## Putative phosphoglucomutase cytoplasmic 1 (ZEAMMB73_Zm00001d036664) in Zea mays [A0A1D6LQ82]

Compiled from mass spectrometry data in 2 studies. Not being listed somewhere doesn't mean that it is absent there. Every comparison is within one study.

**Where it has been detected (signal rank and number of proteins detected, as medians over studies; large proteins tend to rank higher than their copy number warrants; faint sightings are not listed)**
embryo | no. 390 of 1700 (1 study)
callus | no. 400 of 1400 (1 study)
leaf | no. 940 of 1700 (1 study)